Ero1b, Endoplasmic reticulum oxidoreductase 1 beta in Rattus norvegicus

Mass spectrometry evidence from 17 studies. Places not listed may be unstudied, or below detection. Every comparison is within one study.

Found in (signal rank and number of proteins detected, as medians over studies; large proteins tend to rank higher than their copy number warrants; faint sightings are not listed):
* INS-1E cells [#500 of 6300 (2 studies, 480 to 510)]
* spermatocytes [#1200 of 4300 (1 study)]
* prostate [#1100 of 3900 (1 study)]
* spermatids [#1200 of 4200 (1 study)]
* submandibular gland [#1900 of 4700 (1 study)]
* testis [#1800 of 4400 (2 studies)]
* liver [#2200 of 4100 (5 studies, 1300 to 2600)]
* neurointermediate lobe of pituitary [#3200 of 7000 (1 study)]
* Sertoli cells [#2600 of 4400 (1 study)]
* glomerulus [#4000 of 6200 (1 study)]
* spinal cord [#4300 of 7100 (1 study)]

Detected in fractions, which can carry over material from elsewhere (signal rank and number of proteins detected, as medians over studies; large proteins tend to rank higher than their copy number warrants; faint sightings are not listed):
* INS-1E cells, membranes [#260 of 9300 (1 study)]
* liver, microsomes [#1100 of 5400 (1 study)]
* INS-1E cells, nucleus [#1600 of 9300 (1 study)]

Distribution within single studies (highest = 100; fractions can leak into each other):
* testis 100, kidney 20
* fractions of INS-1E cells: membranes 100, whole 50, nucleus 15, cytoplasm 3

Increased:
* angiotumoroids of primary rat breast tumor cells co-cultured with adipose-derived microvascular fragments in low-attachment culture vs spheroids of primary rat breast tumor cells grown in low-attachment culture; angiotumoroid (tumor cells plus microvascular fragments) vs tumor cell spheroid: 1.7× (n=4)

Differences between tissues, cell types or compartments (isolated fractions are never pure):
* Rattus norvegicus INS-1E cells; cytoplasm vs total lysate: 24× lower (n=3)
* Rattus norvegicus INS-1E cells; membrane fraction vs total lysate: 1.7× higher (n=3)
* Rattus norvegicus INS-1E cells; nucleus vs total lysate: 3.5× lower (n=3)
* Rattus norvegicus; testis vs kidney: 5.2× higher (n=4)